**TFT9, 14-3-3 protein 9, Solanum lycopersicum**

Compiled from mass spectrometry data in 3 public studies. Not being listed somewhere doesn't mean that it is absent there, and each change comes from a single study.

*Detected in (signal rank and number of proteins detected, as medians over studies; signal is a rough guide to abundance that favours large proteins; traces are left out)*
- stamen — no. 460 of 2100 (1 study)
- leaf — no. 1400 of 2100 (1 study)

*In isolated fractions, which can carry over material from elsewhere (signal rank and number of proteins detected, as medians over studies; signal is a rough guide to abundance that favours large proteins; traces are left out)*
- phloem exudate — no. 56 of 1900 (1 study)